== Nucleotide pools in Enterococcus faecalis OG1RF after brief decoyinine exposure ==

Exponentially growing Enterococcus faecalis OG1RF cultures in defined FMC-AUG medium were split and exposed for 15 minutes to decoyinine or to the DMSO vehicle. Decoyinine is an adenosine analogue that inhibits GMP synthetase, which starves the cell of guanine nucleotides. In Gram-positive bacteria this lowers GTP and can mimic parts of the stringent response. A targeted panel of nucleotides and NAD cofactors was measured.

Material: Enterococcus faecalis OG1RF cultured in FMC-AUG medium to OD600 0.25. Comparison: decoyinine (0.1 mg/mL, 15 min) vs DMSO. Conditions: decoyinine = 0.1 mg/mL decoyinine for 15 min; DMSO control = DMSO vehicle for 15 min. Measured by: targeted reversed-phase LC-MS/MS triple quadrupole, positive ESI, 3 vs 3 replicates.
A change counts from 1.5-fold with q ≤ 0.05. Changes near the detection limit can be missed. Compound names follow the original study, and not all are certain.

Of 10 compounds compared, 4 were higher and none lower in “decoyinine” than in “DMSO control”.

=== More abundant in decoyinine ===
AMP: 3.9×, 3/3 agree; NAD+: 2×, 3/3 agree; CDP: 1.8×, 3/3 agree; NADP+: 1.5×, 3/3 agree.

AMP shows the largest increase, about fourfold, and NAD+, NADP+ and CDP also rise. These are early, short-exposure effects on a small panel of compounds, so they show shifts among these pools rather than a broad metabolic picture.